**Bos taurus RNASET2 – RNASET2 protein**

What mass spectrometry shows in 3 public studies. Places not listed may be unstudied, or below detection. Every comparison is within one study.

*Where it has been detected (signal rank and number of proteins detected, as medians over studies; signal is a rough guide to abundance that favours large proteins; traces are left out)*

• vitreous humor [no. 520 of 1200 (1 study)]
• kidney [no. 1300 of 5200 (1 study)]
• testis [no. 2400 of 4400 (1 study)]